CTTN, Src substrate cortactin in Homo sapiens (entries 1 to 256 of 1281)

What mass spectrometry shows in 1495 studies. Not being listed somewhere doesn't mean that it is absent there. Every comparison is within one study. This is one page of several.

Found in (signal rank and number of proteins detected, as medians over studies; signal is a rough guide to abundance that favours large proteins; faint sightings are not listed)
  A431/CCKBR cells — no. 45 of 3500 (1 study)
  SK-MEL-2 cells — no. 76 of 6600 (1 study)
  pericytes (Homo sapiens with Severe acute respiratory syndrome coronavirus 2) — no. 80 of 6500 (1 study)
  iPSC-derived astrocytes (Homo sapiens with JC polyomavirus) — no. 94 of 7600 (1 study)
  Hep3B2.1-7 cells — no. 90 of 6600 (1 study)
  mesangial cells — no. 96 of 6800 (1 study)
  OECM-1 cells — no. 95 of 6700 (1 study)
  mammary xenograft tumor (Homo sapiens with Mus musculus) — no. 100 of 8100 (1 study)
  pericytes (Homo sapiens with Human immunodeficiency virus 1 with Severe acute respiratory syndrome coronavirus 2) — no. 97 of 6500 (1 study)
  SNU-C5 cells (Homo sapiens with Escherichia coli) — no. 120 of 9100 (1 study)
  SNU-C5 cells — no. 110 of 8000 (1 study)
  SiHa cells (Homo sapiens with Human papillomavirus type 16) — no. 84 of 3900 (1 study)
  CHME3 cells — no. 86 of 3800 (1 study)
  ABC-1 cells — no. 82 of 3300 (1 study)
  iPSC-derived retinal pigment epithelium — no. 120 of 7600 (1 study)
  platelets — no. 89 of 3100 (7 studies, 70 to 1300)
  451Lu cells — no. 100 of 4000 (1 study)
  MCF7 and T47D cells — no. 140 of 7400 (1 study)
  osteoblasts — no. 140 of 7100 (1 study)
  bronchial epithelial cells (Homo sapiens with Severe acute respiratory syndrome-related coronavirus) — no. 120 of 5400 (1 study)
  NCI-H1975 cells — no. 130 of 5500 (2 studies, 110 to 150)
  LPS141 cells — no. 140 of 6600 (1 study)
  bronchial epithelial cells (Homo sapiens with Severe acute respiratory syndrome coronavirus 2) — no. 130 of 5400 (1 study)
  pancreatic cancer cell lines — no. 110 of 3500 (1 study)
  chorionic villus — no. 49 of 680 (1 study)
  WI-38 cells — no. 95 of 2500 (1 study)
  OKF6/TERT1 cells — no. 120 of 4100 (1 study)
  cartilage chondrocytes — no. 110 of 3100 (1 study)
  Calu-3 cells — no. 170 of 7400 (2 studies, 160 to 170)
  SK-MEL-239 cells — no. 140 of 4700 (1 study)
  Panc 10.05 cells — no. 150 of 5500 (1 study)
  MCF7-TR cells — no. 73 of 1300 (1 study)
  PANC-1 and stellate cell co-culture — no. 98 of 2200 (1 study)
  synovial fibroblasts — no. 130 of 4100 (2 studies, 13 to 250)
  meibomian gland carcinoma cells — no. 130 of 3800 (1 study)
  SNU-387 cells — no. 170 of 6300 (2 studies, 130 to 220)
  OE19 cells — no. 120 of 3200 (1 study)
  SCC13 cells — no. 150 of 4400 (1 study)
  A431 cells — no. 180 of 6200 (4 studies, 82 to 320)
  NCI-H838 cells — no. 130 of 3100 (1 study)
  mammary epithelial and breast cancer cell lines — no. 150 of 4300 (1 study)
  TIG-3 cells — no. 190 of 6700 (1 study)
  BeWo b30 cells — no. 150 of 4000 (1 study)
  SNU-423 cells — no. 190 of 6600 (1 study)
  naive pluripotent stem cells — no. 160 of 4300 (1 study)
  LX-2 cells — no. 200 of 7300 (2 studies, 180 to 220)
  Caco-2 cells (Homo sapiens with Severe acute respiratory syndrome coronavirus 2) — no. 170 of 5100 (4 studies, 86 to 290)
  BLM cells — no. 220 of 7700 (1 study)
  HaCaT cells (Homo sapiens with Human alphaherpesvirus 1) — no. 190 of 5800 (1 study)
  AsPC-1 cells — no. 160 of 4000 (3 studies, 140 to 320)
  NCM460 cells — no. 92 of 1300 (1 study)
  giant cell tumor of bone cells — no. 210 of 7000 (1 study)
  astrocytes (Homo sapiens with Severe acute respiratory syndrome coronavirus 2) — no. 200 of 5600 (1 study)
  Calu-3 cells (Homo sapiens with Severe acute respiratory syndrome coronavirus 2) — no. 230 of 7400 (4 studies, 140 to 620)
  cholangiocytes — no. 240 of 7500 (1 study)
  MRC-5 cells (Homo sapiens with Simian adenovirus Y25 with Severe acute respiratory syndrome coronavirus 2) — no. 210 of 5900 (1 study)
  peripheral blood mononuclear cells — no. 220 of 6300 (3 studies, 120 to 700)
  U-87 MG cells — no. 200 of 5200 (4 studies, 150 to 1600)
  pericytes — no. 220 of 6500 (1 study)
  coronary artery smooth muscle cells — no. 170 of 3600 (2 studies, 160 to 170)
  endothelial colony forming cells — no. 250 of 8300 (1 study)
  ES-2 cells — no. 200 of 4800 (1 study)
  dental pulp stem cells — no. 190 of 4400 (1 study)
  NCI-H23 cells — no. 210 of 5400 (2 studies, 170 to 250)
  UPMM2 cells — no. 160 of 3000 (1 study)
  SK-N-SH cells (Homo sapiens with Severe acute respiratory syndrome coronavirus 2) — no. 200 of 4600 (1 study)
  pancreatic neuroendocrine neoplasm — no. 240 of 7000 (1 study)
  dermal lymphatic endothelial cells — no. 200 of 4600 (1 study)
  myoblasts (Homo sapiens with Zika virus) — no. 170 of 3300 (1 study)
  astrocytes (Homo sapiens with Human immunodeficiency virus 1 with Severe acute respiratory syndrome coronavirus 2) — no. 220 of 5600 (1 study)
  Huh7 cells (Homo sapiens with Severe acute respiratory syndrome coronavirus 2) — no. 230 of 5900 (2 studies, 220 to 250)
  UPMM3 cells — no. 170 of 3200 (1 study)
  PANC-1 cells — no. 230 of 5300 (9 studies, middle half 140 to 240)
  SK-MEL-147 cells — no. 280 of 8000 (1 study)
  cortex-derived Silk-Ovarioids — no. 76 of 580 (1 study)
  BJ-5ta cells — no. 250 of 6400 (1 study)
  blood platelets — no. 160 of 2600 (4 studies, 44 to 200)
  H441 cells — no. 280 of 7600 (3 studies, 140 to 310)
  hepatic stellate cells — no. 260 of 6400 (1 study)
  1BR3-hTERT cells — no. 280 of 7400 (1 study)
  Huh7 cells (Homo sapiens with SARS coronavirus) — no. 260 of 6500 (1 study)
  WM239A cells — no. 280 of 7200 (1 study)
  LS1034 cells — no. 300 of 7900 (1 study)
  A549 cells (Homo sapiens with Simian adenovirus Y25 with Severe acute respiratory syndrome coronavirus 2) — no. 270 of 6400 (1 study)
  Capan-2 cells — no. 170 of 2400 (3 studies, 120 to 180)
  valve interstitial cells — no. 300 of 7600 (1 study)
  bone marrow mesenchymal stromal cells — no. 240 of 4800 (2 studies, 180 to 300)
  PSN1 cells — no. 320 of 8900 (1 study)
  MNT-1 cells — no. 260 of 5800 (2 studies)
  SQ20B cells — no. 200 of 3200 (1 study)
  kidney tubular epithelial cells — no. 340 of 9200 (1 study)
  AC16 cells (Homo sapiens with Severe acute respiratory syndrome coronavirus 2) — no. 230 of 4400 (1 study)
  uterine fluid — no. 170 of 2400 (1 study)
  gastric cancer cell lines — no. 300 of 7500 (1 study)
  PL45 cells — no. 180 of 2500 (1 study)
  dermal fibroblasts — no. 260 of 5300 (10 studies, middle half 190 to 330)
  coronary artery endothelial cells — no. 220 of 3900 (4 studies, 210 to 920)
  U251 cells — no. 260 of 5400 (3 studies, 170 to 520)
  OV81.2 cells — no. 300 of 7200 (1 study)
  293T cells (Homo sapiens with Severe acute respiratory syndrome coronavirus 2) — no. 320 of 7600 (1 study)
  iPSC-derived myoblasts — no. 280 of 5700 (1 study)
  osteosarcoma cells — no. 310 of 7100 (1 study)
  IMR-90 cells — no. 320 of 7500 (1 study)
  tumor — no. 290 of 6200 (1 study)
  luminal progenitor cells — no. 280 of 5800 (1 study)
  QBI-293 cells — no. 310 of 7000 (1 study)
  LNCaP AI cells — no. 300 of 6700 (1 study)
  testicular peritubular cells — no. 190 of 2600 (2 studies, 140 to 240)
  astrocytes — no. 240 of 4000 (3 studies, 180 to 360)
  Patu-T cells — no. 200 of 2800 (1 study)
  RERF-LC-KJ cells — no. 220 of 3300 (1 study)
  trophoblast stem cells — no. 280 of 5200 (2 studies, 150 to 400)
  mesenchymal stem cells — no. 270 of 4800 (4 studies, 210 to 540)
  kidney endothelial cells — no. 360 of 8500 (1 study)
  aortic endothelial cells — no. 300 of 6100 (2 studies, 200 to 410)
  glomerulus — no. 160 of 1600 (6 studies, 120 to 300)
  cardiac endothelial cells — no. 360 of 8400 (1 study)
  lung microvascular endothelial cells — no. 270 of 4600 (1 study)
  SUIT-2 cells — no. 190 of 2300 (2 studies, 180 to 200)
  lung endothelial cells — no. 370 of 8500 (1 study)
  DU145 cells — no. 320 of 6200 (2 studies, 200 to 430)
  HPAC cells — no. 200 of 2400 (3 studies, 86 to 230)
  LS180 cells — no. 420 of 11000 (1 study)
  SKOV3-IP1 cells — no. 320 of 6300 (1 study)
  UM-UC-3 cells — no. 260 of 4100 (2 studies, 180 to 350)
  N/TERT-1 keratinocytes — no. 340 of 6900 (1 study)
  ARPE-19 cells — no. 330 of 6600 (2 studies, 300 to 370)
  ovarian tumor — no. 350 of 7300 (3 studies, 340 to 470)
  A549 cells — no. 320 of 6200 (33 studies, middle half 210 to 510)
  bone marrow mesenchymal stem cells — no. 260 of 4000 (3 studies, 170 to 830)
  cervical squamous cell carcinoma cells — no. 330 of 6300 (1 study)
  oral squamous cell carcinoma tissue — no. 170 of 1700 (1 study)
  low-grade serous ovarian carcinoma cell lines — no. 310 of 5500 (1 study)
  HFFF2 cells — no. 340 of 6700 (1 study)
  WM989-A6-G3 cells — no. 71 of 280 (1 study)
  iPSC-derived endothelial cells — no. 350 of 6700 (1 study)
  fibroblasts (Homo sapiens with Murine respirovirus) — no. 360 of 7300 (1 study)
  VL-17A cells — no. 330 of 6100 (1 study)
  KM12 cells — no. 320 of 5500 (2 studies, 150 to 480)
  K029A cells — no. 350 of 6600 (1 study)
  keratinocytes — no. 280 of 4100 (6 studies, 110 to 480)
  HPAF-II cells — no. 230 of 2700 (3 studies, 190 to 260)
  DKFZ-BT40 cells — no. 330 of 5600 (1 study)
  liver sinusoidal endothelial cells — no. 360 of 6800 (1 study)
  epidermis — no. 200 of 2100 (4 studies, 120 to 380)
  HPNE cells — no. 310 of 4900 (1 study)
  H226 cells — no. 250 of 3100 (1 study)
  HGEK-16 gingival keratinocytes (Homo sapiens with Aggregatibacter aphrophilus with Aggregatibacter actinomycetemcomitans) — no. 260 of 3300 (1 study)
  OVCAR-8 cells — no. 350 of 6000 (3 studies, 280 to 490)
  cardiac fibroblasts — no. 250 of 3200 (2 studies, 200 to 310)
  MDA-MB-468 cells — no. 340 of 5600 (5 studies, 190 to 1400)
  SK-N-SH cells — no. 260 of 3300 (1 study)
  MDA-MB-415 cells — no. 290 of 4000 (1 study)
  HT-29 cells — no. 380 of 7100 (6 studies, 64 to 1500)
  HFFF-TERT fibroblasts — no. 380 of 6900 (2 studies, 350 to 400)
  liver endothelial cells — no. 420 of 8400 (1 study)
  JHOC-5 cells — no. 380 of 6900 (2 studies, 260 to 500)
  HFF-1 cells (Homo sapiens with Monkeypox virus) — no. 250 of 3000 (1 study)
  trophectoderm stem cells — no. 250 of 3000 (1 study)
  blood outgrowth endothelial cells — no. 420 of 8300 (1 study)
  BxPC-3 cells — no. 220 of 2400 (1 study)
  medulla-derived Silk-Ovarioids — no. 110 of 580 (1 study)
  H1944 cells — no. 240 of 2700 (1 study)
  N/TERT keratinocytes — no. 320 of 4700 (1 study)
  urothelial tumoroids — no. 290 of 3800 (1 study)
  EBC-1 cells — no. 330 of 5000 (2 studies, 190 to 470)
  cancer cell lines — no. 390 of 6900 (2 studies, 330 to 460)
  TT cells — no. 420 of 8100 (1 study)
  tumor pericytes — no. 360 of 5600 (1 study)
  head and neck squamous cell carcinoma tumor — no. 460 of 9200 (1 study)
  SU.86.86 cells — no. 430 of 7900 (1 study)
  SK-N-SH cells (Homo sapiens with Japanese encephalitis virus) — no. 270 of 3200 (1 study)
  RPTEC/TERT1 cells — no. 280 of 3300 (2 studies, 250 to 310)
  HUVEC — no. 380 of 6000 (7 studies, 290 to 540)
  A549 cells (Homo sapiens with Human adenovirus C serotype 5) — no. 370 of 5600 (1 study)
  HCA2 fibroblasts — no. 220 of 2000 (1 study)
  Tig120 fibroblasts — no. 290 of 3500 (1 study)
  A-498 cells — no. 360 of 5300 (2 studies, 300 to 420)
  HFFF-TERT fibroblasts (Homo sapiens with Vaccinia virus) — no. 410 of 6900 (2 studies, 400 to 430)
  OE33 cells — no. 340 of 4600 (2 studies, 300 to 370)
  epidermis of skin equivalent — no. 300 of 3700 (1 study)
  SW1990 cells — no. 420 of 7000 (1 study)
  iPSC-derived neural cells — no. 460 of 8300 (1 study)
  SK-N-SH cells (Homo sapiens with West Nile virus) — no. 290 of 3200 (1 study)
  SH-SY5Y cells — no. 420 of 7100 (16 studies, middle half 360 to 640)
  A549-ACE2 cells (Homo sapiens with Severe acute respiratory syndrome-related coronavirus) — no. 380 of 5700 (1 study)
  A549-ACE2 cells (Homo sapiens with Severe acute respiratory syndrome coronavirus 2) — no. 380 of 5700 (3 studies, 250 to 580)
  BT-549 cells — no. 390 of 5900 (4 studies, 200 to 700)
  brain endothelial cells — no. 470 of 8500 (1 study)
  embryoid bodies — no. 430 of 7200 (1 study)
  NT2 cells — no. 400 of 6100 (2 studies, 110 to 680)
  GSC456 glioblastoma stem cells — no. 430 of 7000 (1 study)
  motor cortex — no. 280 of 3000 (1 study)
  NT2-D1 cells — no. 360 of 4800 (1 study)
  PEO1 cells — no. 410 of 6300 (1 study)
  pheochromocytoma cells — no. 310 of 3600 (1 study)
  H1975 cells — no. 280 of 3000 (1 study)
  NB1 cells — no. 470 of 8300 (2 studies, 260 to 690)
  HLE-B3 cells — no. 350 of 4600 (1 study)
  A549 cells (Homo sapiens with Influenza A virus) — no. 440 of 7100 (4 studies, 280 to 630)
  brain microvascular endothelial cells — no. 360 of 4900 (5 studies, 250 to 420)
  Hs 766T cells — no. 260 of 2400 (2 studies)
  skin fibroblasts — no. 330 of 3900 (10 studies, middle half 230 to 400)
  honeycomb cyst airway — no. 320 of 3500 (1 study)
  hESC-derived organoids — no. 450 of 7200 (1 study)
  A549-ACE2 cells — no. 400 of 5700 (3 studies, 260 to 600)
  synovial membrane — no. 440 of 7000 (1 study)
  colorectal adenoma — no. 380 of 5200 (2 studies, 380 to 390)
  dorsolateral prefrontal cortex — no. 280 of 2800 (1 study)
  JSQ-3 cells — no. 310 of 3300 (1 study)
  MCF7 cells — no. 350 of 4200 (37 studies, middle half 240 to 440)
  fibroblasts — no. 410 of 5700 (6 studies, 220 to 740)
  ovarian carcinoma — no. 360 of 4400 (1 study)
  dermal microvascular endothelial cells — no. 440 of 6700 (2 studies, 330 to 560)
  HPDE cells — no. 270 of 2500 (1 study)
  hTERT RPE-1 cells — no. 460 of 7100 (3 studies, 200 to 470)
  olfactory neuroepithelial cells — no. 300 of 2900 (1 study)
  HFF-1 cells (Homo sapiens with Human betaherpesvirus 5) — no. 390 of 5100 (1 study)
  ovarian clear cell carcinoma cells — no. 430 of 6100 (1 study)
  pancreatic tumor epithelium — no. 310 of 3200 (1 study)
  epithelial cells — no. 290 of 2900 (1 study)
  urothelial tumor cells — no. 340 of 3700 (1 study)
  SW480 and SW620 cells — no. 330 of 3700 (1 study)
  induced neurons — no. 420 of 5900 (5 studies, 220 to 960)
  breast cell lines — no. 270 of 2300 (1 study)
  Caco-2 cells — no. 370 of 4500 (7 studies, 87 to 1200)
  SCC-25 cells — no. 320 of 3300 (1 study)
  A2780 cells — no. 440 of 6100 (4 studies, 210 to 770)
  VCaP cells — no. 440 of 6300 (2 studies, 350 to 530)
  urothelial cells (Homo sapiens with BK polyomavirus) — no. 480 of 7500 (1 study)
  NUGC-4 cells — no. 270 of 2300 (1 study)
  aortic smooth muscle cells — no. 410 of 5300 (1 study)
  urothelial cells — no. 490 of 7500 (1 study)
  spleen — no. 320 of 3200 (1 study)
  CA1 region of hippocampus — no. 410 of 5300 (1 study)
  skin organoid epidermis — no. 470 of 7100 (1 study)
  22Rv1 cells — no. 400 of 5100 (9 studies, middle half 210 to 620)
  NUGC cells — no. 270 of 2200 (1 study)
  metastatic tumor — no. 260 of 2100 (1 study)
  HCC827 cells — no. 380 of 4500 (2 studies, 280 to 480)
  RKO cells — no. 410 of 5200 (9 studies, middle half 350 to 610)
  neuroepithelial stem cells — no. 320 of 3200 (1 study)
  UPMD2 cells — no. 320 of 3200 (1 study)
  HGEK-16 gingival keratinocytes — no. 320 of 3100 (1 study)
  KGN cells — no. 370 of 4100 (3 studies, 240 to 650)
  neuroblastoma cells — no. 230 of 1600 (3 studies, 220 to 650)
  A549 cells (Homo sapiens with Severe acute respiratory syndrome coronavirus 2) — no. 370 of 4100 (4 studies, 93 to 580)
  MDA-MB-436 cells — no. 230 of 1600 (1 study)
  internal thoracic artery endothelial cells — no. 320 of 3000 (1 study)
  Huh7 cells (Homo sapiens with MERS coronavirus) — no. 480 of 6900 (1 study)
  fibroblasts (Homo sapiens with human cytomegalovirus) — no. 470 of 6600 (1 study)
  prostate cancer cells — no. 490 of 7100 (3 studies, 470 to 540)
  bronchial epithelial cells — no. 360 of 3700 (3 studies, 130 to 360)
  RCC4 cells — no. 470 of 6300 (1 study)
  liver metastasis — no. 500 of 7000 (1 study)
  HGEK-16 gingival keratinocytes (Homo sapiens with Aggregatibacter aphrophilus) — no. 340 of 3300 (1 study)